Title: Cullin 3, isoform F (Cul3) in Drosophila melanogaster

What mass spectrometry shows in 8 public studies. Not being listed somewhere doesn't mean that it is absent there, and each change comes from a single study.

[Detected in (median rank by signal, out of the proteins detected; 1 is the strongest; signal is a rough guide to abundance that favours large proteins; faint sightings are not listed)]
• testis	no. 800 of 5700 (1 study)
• S2R+ cells	no. 1500 of 4200 (1 study)
• prepupa	no. 2100 of 6900 (1 study)
• head	no. 2600 of 5800 (2 studies, 2200 to 3000)
• larva	no. 2700 of 5100 (2 studies, 2500 to 3000)

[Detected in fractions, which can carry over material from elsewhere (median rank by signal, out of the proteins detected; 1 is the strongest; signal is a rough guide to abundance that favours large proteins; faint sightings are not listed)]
• S2 cells, lipid droplets	no. 1200 of 4100 (1 study)

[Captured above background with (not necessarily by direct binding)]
• NTAP-Ph pull-down vs mock pull-down [anti-protein A pull-downs from cryo-milled Drosophila melanogaster embryos]: 2.5× (n=3)